## Pseudomonas aeruginosa PA1766 (ATP-grasp domain-containing protein)

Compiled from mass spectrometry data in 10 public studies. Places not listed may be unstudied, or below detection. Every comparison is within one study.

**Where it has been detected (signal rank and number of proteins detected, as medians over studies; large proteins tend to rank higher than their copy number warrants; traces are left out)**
- cultured cells (Pseudomonas aeruginosa with Pseudomonas phage WCHPA-P1)  #460 of 3400 (1 study)
- cultured cells (Pseudomonas aeruginosa with Pseudomonas phage phiKZ)  #1100 of 3000 (2 studies, 870 to 1300)
- intracellular in epithelial cells (Pseudomonas aeruginosa with Homo sapiens)  #1400 of 4200 (1 study)
- cultured cells  #1200 of 3100 (8 studies, middle half 910 to 1300)

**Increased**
- Pseudomonas aeruginosa clinical isolate LESB58 grown in cation-adjusted Mueller-Hinton broth; carbenicillin (4 h) vs untreated 4 h control: 2.6x (n=4)

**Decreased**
- Pseudomonas aeruginosa PAO1 cells; 10 µM D3 vs DMSO: 1.6x (n=4)